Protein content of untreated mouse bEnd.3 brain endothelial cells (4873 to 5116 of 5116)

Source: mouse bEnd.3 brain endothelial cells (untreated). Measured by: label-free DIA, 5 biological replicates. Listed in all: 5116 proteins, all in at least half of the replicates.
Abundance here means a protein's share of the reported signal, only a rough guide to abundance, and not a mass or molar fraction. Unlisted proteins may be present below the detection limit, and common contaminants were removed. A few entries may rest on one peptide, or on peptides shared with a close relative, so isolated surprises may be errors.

| rank | gene | protein | share (ppm) |
| --- | --- | --- | --- |
| 4873 | Nudt19 | Acyl-coenzyme A diphosphatase NUDT19 | 7.1 |
| 4874 | Tnfaip8 | Tumor necrosis factor alpha-induced protein 8 | 7 |
| 4875 | Hps5 | BLOC-2 complex member HPS5 | 7 |
| 4876 | Aar2 | Protein AAR2 homolog | 7 |
| 4877 | ptchd1 | Patched domain-containing protein 1 | 7 |
| 4878 | Pet100 | Protein PET100 homolog, mitochondrial | 7 |
| 4879 | Ncapd3 | Condensin-2 complex subunit D3 | 6.9 |
| 4880 | Prpf38a | Pre-mRNA-splicing factor 38A | 6.9 |
| 4881 | Pomt1 | Protein O-mannosyl-transferase 1 | 6.9 |
| 4882 | Rrp8 | Ribosomal RNA-processing protein 8 | 6.9 |
| 4883 | Fam118a | Protein FAM118A | 6.9 |
| 4884 | Slx9 | Ribosome biogenesis protein SLX9 homolog | 6.9 |
| 4885 | Kat7 | Histone acetyltransferase KAT7 | 6.8 |
| 4886 | Znrf2 | E3 ubiquitin-protein ligase ZNRF2 | 6.8 |
| 4887 | Q8C3W1 | Uncharacterized protein C1orf198 homolog | 6.8 |
| 4888 | Rpl7l1 | Large ribosomal subunit protein uL30-like 1 | 6.8 |
| 4889 | Fut8 | Alpha-(1,6)-fucosyltransferase | 6.7 |
| 4890 | Tti1 | TELO2-interacting protein 1 homolog | 6.7 |
| 4891 | Limd1 | LIM domain-containing protein 1 | 6.7 |
| 4892 | Taf5 | Transcription initiation factor TFIID subunit 5 | 6.7 |
| 4893 | Mlf2 | Myeloid leukemia factor 2 | 6.7 |
| 4894 | Polr2j | DNA-directed RNA polymerase II subunit RPB11 | 6.6 |
| 4895 | Serhl | Serine hydrolase-like protein | 6.6 |
| 4896 | Pip4k2a | Phosphatidylinositol 5-phosphate 4-kinase type-2 alpha | 6.6 |
| 4897 | Map3k7 | Mitogen-activated protein kinase kinase kinase 7 | 6.6 |
| 4898 | Pop7 | Ribonuclease P protein subunit p20 | 6.6 |
| 4899 | Gpn1 | GPN-loop GTPase 1 | 6.6 |
| 4900 | Mtg1 | Mitochondrial ribosome-associated GTPase 1 | 6.6 |
| 4901 | Plxnb2 | Plexin-B2 | 6.6 |
| 4902 | Kmt2a | Histone-lysine N-methyltransferase 2A | 6.6 |
| 4903 | Cars2 | Probable cysteine--tRNA ligase, mitochondrial | 6.6 |
| 4904 | Q9QXA1 |  | 6.5 |
| 4905 | Lyn | Tyrosine-protein kinase Lyn | 6.5 |
| 4906 | Wdr91 | WD repeat-containing protein 91 | 6.5 |
| 4907 | Triap1 | TP53-regulated inhibitor of apoptosis 1 | 6.5 |
| 4908 | Msrb2 | Methionine-R-sulfoxide reductase B2, mitochondrial | 6.5 |
| 4909 | Mvb12b | Multivesicular body subunit 12B | 6.4 |
| 4910 | Dnajc17 | DnaJ homolog subfamily C member 17 | 6.4 |
| 4911 | Tgfb1 | Transforming growth factor beta-1 proprotein | 6.4 |
| 4912 | Fam43a | Protein FAM43A | 6.4 |
| 4913 | Brd2 | Bromodomain-containing protein 2 | 6.3 |
| 4914 | Atf7 | Cyclic AMP-dependent transcription factor ATF-7 | 6.3 |
| 4915 | Gdpgp1 | GDP-D-glucose phosphorylase 1 | 6.3 |
| 4916 | Med29 | Mediator of RNA polymerase II transcription subunit 29 | 6.3 |
| 4917 | Ifit2 | Interferon-induced protein with tetratricopeptide repeats 2 | 6.3 |
| 4918 | Mettl2 | tRNA N(3)-cytidine methyltransferase METTL2 | 6.3 |
| 4919 | Pgap1 | GPI inositol-deacylase | 6.3 |
| 4920 | Spast | Spastin | 6.3 |
| 4921 | Cxxc1 | CXXC-type zinc finger protein 1 | 6.3 |
| 4922 | Abcb1b | ATP-dependent translocase ABCB1 | 6.3 |
| 4923 | Cdc40 | Pre-mRNA-processing factor 17 | 6.2 |
| 4924 | Tcaf1 | TRPM8 channel-associated factor 1 | 6.2 |
| 4925 | Ankrd49 | Ankyrin repeat domain-containing protein 49 | 6.2 |
| 4926 | Insr | Insulin receptor | 6.2 |
| 4927 | Smyd3 | Histone-lysine N-methyltransferase SMYD3 | 6.2 |
| 4928 | Afap1l2 | Actin filament-associated protein 1-like 2 | 6.2 |
| 4929 | Uri1 | Unconventional prefoldin RPB5 interactor | 6.2 |
| 4930 | Ankrd52 | Serine/threonine-protein phosphatase 6 regulatory ankyrin repeat subunit C | 6.1 |
| 4931 | Sike1 | Suppressor of IKBKE 1 | 6.1 |
| 4932 | Dll4 | Delta-like protein 4 | 6.1 |
| 4933 | Sipa1l1 | Signal-induced proliferation-associated 1-like protein 1 | 6.1 |
| 4934 | Slc43a3 | Equilibrative nucleobase transporter 1 | 6 |
| 4935 | Trmt10a | tRNA methyltransferase 10 homolog A | 6 |
| 4936 | Rbm4 | RNA-binding protein 4 | 6 |
| 4937 | Phkb | Phosphorylase b kinase regulatory subunit beta | 6 |
| 4938 | Pkd2 | Polycystin-2 | 6 |
| 4939 | Stfa2 | Stefin-2 | 6 |
| 4940 | Rdh12 | Retinol dehydrogenase 12 | 5.9 |
| 4941 | Rad9a | Cell cycle checkpoint control protein RAD9A | 5.9 |
| 4942 | Mtmr14 | Phosphatidylinositol-3,5-bisphosphate 3-phosphatase MTMR14 | 5.9 |
| 4943 | Usb1 | U6 snRNA phosphodiesterase 1 | 5.9 |
| 4944 | Haus5 | HAUS augmin-like complex subunit 5 | 5.9 |
| 4945 | Ncor1 | Nuclear receptor corepressor 1 | 5.9 |
| 4946 | Polr1b | DNA-directed RNA polymerase I subunit RPA2 | 5.9 |
| 4947 | Cnksr3 | Connector enhancer of kinase suppressor of ras 3 | 5.9 |
| 4948 | Cdan1 | Codanin-1 | 5.9 |
| 4949 | Rnf123 | E3 ubiquitin-protein ligase RNF123 | 5.9 |
| 4950 | Wdr47 | WD repeat-containing protein 47 | 5.8 |
| 4951 | Abhd1 | Protein ABHD1 | 5.8 |
| 4952 | Srr | Serine racemase | 5.8 |
| 4953 | Pan2 | PAN2-PAN3 deadenylation complex catalytic subunit Pan2 | 5.8 |
| 4954 | Rilp | Rab-interacting lysosomal protein | 5.8 |
| 4955 | Slc27a1 | Long-chain fatty acid transport protein 1 | 5.7 |
| 4956 | Impact | Protein IMPACT | 5.7 |
| 4957 | Iqce | IQ domain-containing protein E | 5.6 |
| 4958 | Fam111a | Serine protease FAM111A | 5.6 |
| 4959 | Fitm2 | Acyl-coenzyme A diphosphatase FITM2 | 5.6 |
| 4960 | Cip2a | Protein CIP2A | 5.6 |
| 4961 | Khnyn | Protein KHNYN | 5.5 |
| 4962 | Zbtb20 | Zinc finger and BTB domain-containing protein 20 | 5.5 |
| 4963 | Nadk2 | NAD kinase 2, mitochondrial | 5.5 |
| 4964 | Tgs1 | Trimethylguanosine synthase | 5.5 |
| 4965 | Clcn7 | H(+)/Cl(-) exchange transporter 7 | 5.5 |
| 4966 | Smad4 | Mothers against decapentaplegic homolog 4 | 5.4 |
| 4967 | Mindy2 | Ubiquitin carboxyl-terminal hydrolase MINDY-2 | 5.4 |
| 4968 | Jam2 | Junctional adhesion molecule B | 5.4 |
| 4969 | Dnmbp | Dynamin-binding protein | 5.4 |
| 4970 | Cdk18 | Cyclin-dependent kinase 18 | 5.4 |
| 4971 | Tut1 | Speckle targeted PIP5K1A-regulated poly(A) polymerase | 5.4 |
| 4972 | Zc3h13 | Zinc finger CCCH domain-containing protein 13 | 5.3 |
| 4973 | Brk1 | Protein BRICK1 | 5.3 |
| 4974 | Casp9 | Caspase-9 | 5.3 |
| 4975 | Ptcd1 | Pentatricopeptide repeat-containing protein 1, mitochondrial | 5.3 |
| 4976 | Wrn | Bifunctional 3'-5' exonuclease/ATP-dependent helicase WRN | 5.2 |
| 4977 | Cep250 | Centrosome-associated protein CEP250 | 5.2 |
| 4978 | Fam117b | Protein FAM117B | 5.2 |
| 4979 | Itfg2 | KICSTOR complex protein ITFG2 | 5.2 |
| 4980 | Dennd4b | DENN domain-containing protein 4B | 5.2 |
| 4981 | B3glct | Beta-1,3-glucosyltransferase | 5.1 |
| 4982 | Dsp | Desmoplakin | 5 |
| 4983 | Ep400 | E1A-binding protein p400 | 5 |
| 4984 | Smarcal1 | SWI/SNF-related matrix-associated actin-dependent regulator of chromatin subfamily A-like protein 1 | 5 |
| 4985 | Smg6 | Telomerase-binding protein EST1A | 5 |
| 4986 | Nf1 | Neurofibromin | 5 |
| 4987 | Smarcad1 | SWI/SNF-related matrix-associated actin-dependent regulator of chromatin subfamily A containing DEAD/H box 1 | 5 |
| 4988 | Arhgef28 | Rho guanine nucleotide exchange factor 28 | 5 |
| 4989 | N4bp1 | NEDD4-binding protein 1 | 4.9 |
| 4990 | Snx29 | Sorting nexin-29 | 4.9 |
| 4991 | Ess2 | Splicing factor ESS-2 homolog | 4.8 |
| 4992 | Kif13a | Kinesin-like protein KIF13A | 4.8 |
| 4993 | Ddx31 | ATP-dependent DNA helicase DDX31 | 4.8 |
| 4994 | Tsc2 | Tuberin | 4.8 |
| 4995 | Ecd | Protein ecdysoneless homolog | 4.8 |
| 4996 | Pno1 | RNA-binding protein PNO1 | 4.8 |
| 4997 | Pcnx3 | Pecanex-like protein 3 | 4.7 |
| 4998 | Aim2 | Interferon-inducible protein AIM2 | 4.7 |
| 4999 | Gtf3c5 | General transcription factor 3C polypeptide 5 | 4.7 |
| 5000 | Epb41l1 | Band 4.1-like protein 1 | 4.7 |
| 5001 | Nsun5 | 28S rRNA (cytosine-C(5))-methyltransferase | 4.7 |
| 5002 | Dpp8 | Dipeptidyl peptidase 8 | 4.6 |
| 5003 | Arhgap23 | Rho GTPase-activating protein 23 | 4.6 |
| 5004 | Arl6ip4 | ADP-ribosylation factor-like protein 6-interacting protein 4 | 4.6 |
| 5005 | Skt | Sickle tail protein | 4.6 |
| 5006 | Rpusd2 | Pseudouridylate synthase RPUSD2 | 4.6 |
| 5007 | C2cd2l | Phospholipid transfer protein C2CD2L | 4.6 |
| 5008 | Pex16 | Peroxisomal membrane protein PEX16 | 4.5 |
| 5009 | Gramd1b | Protein Aster-B | 4.5 |
| 5010 | Plekha3 | Pleckstrin homology domain-containing family A member 3 | 4.5 |
| 5011 | Mapre2 | Microtubule-associated protein RP/EB family member 2 | 4.5 |
| 5012 | Kalrn | Kalirin | 4.5 |
| 5013 | Hps3 | BLOC-2 complex member HPS3 | 4.5 |
| 5014 | Topbp1 | DNA topoisomerase 2-binding protein 1 | 4.5 |
| 5015 | Taf6l | TAF6-like RNA polymerase II p300/CBP-associated factor-associated factor 65 kDa subunit 6L | 4.4 |
| 5016 | Mib1 | E3 ubiquitin-protein ligase MIB1 | 4.3 |
| 5017 | Pdp1 | [Pyruvate dehydrogenase [acetyl-transferring]]-phosphatase 1, mitochondrial | 4.3 |
| 5018 | C9orf72 | Guanine nucleotide exchange factor C9orf72 homolog | 4.3 |
| 5019 | Ccm2 | Cerebral cavernous malformations protein 2 homolog | 4.3 |
| 5020 | Usp30 | Ubiquitin carboxyl-terminal hydrolase 30 | 4.3 |
| 5021 | Mitd1 | MIT domain-containing protein 1 | 4.3 |
| 5022 | Sirt5 | NAD-dependent protein deacylase sirtuin-5, mitochondrial | 4.2 |
| 5023 | Card10 | Caspase recruitment domain-containing protein 10 | 4.2 |
| 5024 | Agrn | Agrin | 4.2 |
| 5025 | Vav2 | Guanine nucleotide exchange factor VAV2 | 4.2 |
| 5026 | Pacs2 | Phosphofurin acidic cluster sorting protein 2 | 4.2 |
| 5027 | Gja1 | Gap junction alpha-1 protein | 4.2 |
| 5028 | Nipbl | Nipped-B-like protein | 4.1 |
| 5029 | Usp18 | Ubl carboxyl-terminal hydrolase 18 | 4.1 |
| 5030 | Eif2ak4 | eIF-2-alpha kinase GCN2 | 4.1 |
| 5031 | Smurf2 | E3 ubiquitin-protein ligase SMURF2 | 4 |
| 5032 | Mblac1 | Metallo-beta-lactamase domain-containing protein 1 | 4 |
| 5033 | Cep41 | Centrosomal protein of 41 kDa | 4 |
| 5034 | Tax1bp1 | Tax1-binding protein 1 homolog | 4 |
| 5035 | Rictor | Rapamycin-insensitive companion of mTOR | 4 |
| 5036 | Ap5z1 | AP-5 complex subunit zeta-1 | 4 |
| 5037 | Mfap1a/Mfap1b | Microfibrillar-associated protein 1A | 4 |
| 5038 | Pbx1 | Pre-B-cell leukemia transcription factor 1 | 3.9 |
| 5039 | Slc17a5 | Sialin | 3.9 |
| 5040 | Tgtp2/Tgtp1 | T-cell-specific guanine nucleotide triphosphate-binding protein 2 | 3.9 |
| 5041 | Tent2 | Poly(A) RNA polymerase GLD2 | 3.9 |
| 5042 | Atp9a | Probable phospholipid-transporting ATPase IIA | 3.8 |
| 5043 | Vps8 | Vacuolar protein sorting-associated protein 8 homolog | 3.8 |
| 5044 | Supt7l | STAGA complex 65 subunit gamma | 3.8 |
| 5045 | Usp38 | Ubiquitin carboxyl-terminal hydrolase 38 | 3.8 |
| 5046 | Cep97 | Centrosomal protein of 97 kDa | 3.7 |
| 5047 | Gimap4 | GTPase IMAP family member 4 | 3.7 |
| 5048 | Rbm12b2 | RNA-binding protein 12B-B | 3.7 |
| 5049 | Basp1 | Brain acid soluble protein 1 | 3.6 |
| 5050 | Taf8 | Transcription initiation factor TFIID subunit 8 | 3.6 |
| 5051 | Ltbp3 | Latent-transforming growth factor beta-binding protein 3 | 3.6 |
| 5052 | Lrrk2 | Leucine-rich repeat serine/threonine-protein kinase 2 | 3.5 |
| 5053 | Yif1a | Protein YIF1A | 3.5 |
| 5054 | Gbp5 | Guanylate-binding protein 5 | 3.5 |
| 5055 | Dus2 | tRNA-dihydrouridine(20) synthase [NAD(P)+]-like | 3.5 |
| 5056 | Rybp | RING1 and YY1-binding protein | 3.5 |
| 5057 | Fanci | Fanconi anemia group I protein homolog | 3.5 |
| 5058 | Calcoco1 | Calcium-binding and coiled-coil domain-containing protein 1 | 3.5 |
| 5059 | Slc23a2 | Solute carrier family 23 member 2 | 3.4 |
| 5060 | Atrx | Transcriptional regulator ATRX | 3.4 |
| 5061 | Prkrip1 | PRKR-interacting protein 1 | 3.4 |
| 5062 | Myo19 | Unconventional myosin-XIX | 3.3 |
| 5063 | Mrpl33 | Large ribosomal subunit protein bL33m | 3.3 |
| 5064 | Ralgapa2 | Ral GTPase-activating protein subunit alpha-2 | 3.3 |
| 5065 | Polr1g | DNA-directed RNA polymerase I subunit RPA34 | 3.3 |
| 5066 | Nrp2 | Neuropilin-2 | 3.3 |
| 5067 | Katnb1 | Katanin p80 WD40 repeat-containing subunit B1 | 3.3 |
| 5068 | Trmt44 | Probable tRNA (uracil-O(2)-)-methyltransferase | 3.2 |
| 5069 | Clybl | Citramalyl-CoA lyase, mitochondrial | 3.2 |
| 5070 | Znf787 | Zinc finger protein 787 | 3.2 |
| 5071 | Hace1 | E3 ubiquitin-protein ligase HACE1 | 3.1 |
| 5072 | Wdr7 | WD repeat-containing protein 7 | 3.1 |
| 5073 | N4bp3 | NEDD4-binding protein 3 | 3.1 |
| 5074 | Zfyve27 | Protrudin | 3.1 |
| 5075 | Sirt1 | NAD-dependent protein deacetylase sirtuin-1 | 3.1 |
| 5076 | Esf1 | ESF1 homolog | 3 |
| 5077 | Armcx3 | Armadillo repeat-containing X-linked protein 3 | 3 |
| 5078 | Igfbp2 | Insulin-like growth factor-binding protein 2 | 3 |
| 5079 | Esrra | Steroid hormone receptor ERR1 | 3 |
| 5080 | Yju2 | Splicing factor YJU2 | 3 |
| 5081 | Zfyve26 | Zinc finger FYVE domain-containing protein 26 | 3 |
| 5082 | Map3k4 | Mitogen-activated protein kinase kinase kinase 4 | 3 |
| 5083 | Nlrp1b | NACHT, LRR and PYD domains-containing protein 1b allele 2 | 2.9 |
| 5084 | Cdk5rap2 | CDK5 regulatory subunit-associated protein 2 | 2.9 |
| 5085 | Prkdc | DNA-dependent protein kinase catalytic subunit | 2.8 |
| 5086 | Rbm19 | Probable RNA-binding protein 19 | 2.8 |
| 5087 | Tcf25 | Ribosome quality control complex subunit TCF25 | 2.7 |
| 5088 | Dhx8 | ATP-dependent RNA helicase DHX8 | 2.7 |
| 5089 | Plxna1 | Plexin-A1 | 2.6 |
| 5090 | Ercc1 | DNA excision repair protein ERCC-1 | 2.6 |
| 5091 | Cracr2b | EF-hand calcium-binding domain-containing protein 4A | 2.6 |
| 5092 | Dnajc16 | DnaJ homolog subfamily C member 16 | 2.6 |
| 5093 | Lmbrd2 | G-protein coupled receptor-associated protein LMBRD2 | 2.5 |
| 5094 | Pja2 | E3 ubiquitin-protein ligase Praja-2 | 2.5 |
| 5095 | Nom1 | Nucleolar MIF4G domain-containing protein 1 | 2.5 |
| 5096 | Bnip3l | BCL2/adenovirus E1B 19 kDa protein-interacting protein 3-like | 2.4 |
| 5097 | Aftph | Aftiphilin | 2.3 |
| 5098 | Utp14a | U3 small nucleolar RNA-associated protein 14 homolog A | 2.3 |
| 5099 | Pbx2 | Pre-B-cell leukemia transcription factor 2 | 2.3 |
| 5100 | Pex1 | Peroxisomal ATPase PEX1 | 2.3 |
| 5101 | Fastkd5 | FAST kinase domain-containing protein 5, mitochondrial | 2.3 |
| 5102 | Dop1a | Protein DOP1A | 2.2 |
| 5103 | Med14 | Mediator of RNA polymerase II transcription subunit 14 | 2.2 |
| 5104 | Cetn3 | Centrin-3 | 2.2 |
| 5105 | Tmem59 | Transmembrane protein 59 | 2.1 |
| 5106 | Myo9a | Unconventional myosin-IXa | 2 |
| 5107 | Sp3 | Transcription factor Sp3 | 2 |
| 5108 | Tnrc6b | Trinucleotide repeat-containing gene 6B protein | 2 |
| 5109 | Ets1 | Protein C-ets-1 | 2 |
| 5110 | Spice1 | Spindle and centriole-associated protein 1 | 2 |
| 5111 | Epha4 | Ephrin type-A receptor 4 | 1.9 |
| 5112 | Ccnb1 | G2/mitotic-specific cyclin-B1 | 1.9 |
| 5113 | Tubgcp5 | Gamma-tubulin complex component 5 | 1.8 |
| 5114 | Sipa1l3 | Signal-induced proliferation-associated 1-like protein 3 | 1.8 |
| 5115 | Morc2a | ATPase MORC2A | 1.6 |
| 5116 | Rint1 | RAD50-interacting protein 1 | 1.3 |